== Rattus norvegicus Igkc (immunoglobulin kappa constant) [ENSRNOP00000066644] ==

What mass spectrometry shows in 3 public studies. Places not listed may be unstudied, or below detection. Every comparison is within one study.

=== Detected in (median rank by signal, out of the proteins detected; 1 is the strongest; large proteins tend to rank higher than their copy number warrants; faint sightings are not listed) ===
• periodontal ligament; no. 11 of 600 (1 study)
• right atrium; no. 430 of 5700 (1 study)
• left atrium; no. 510 of 5600 (1 study)
• right ventricle; no. 630 of 5300 (1 study)
• left ventricle; no. 830 of 5400 (1 study)

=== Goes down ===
• doxorubicin vs saline, in hearts of young Sprague-Dawley rats, males and females pooled: 1.9-fold (n=6)

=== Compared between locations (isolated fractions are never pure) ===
• left atrium vs left ventricle, in heart tissue of rats: 1.6-fold higher (n=3)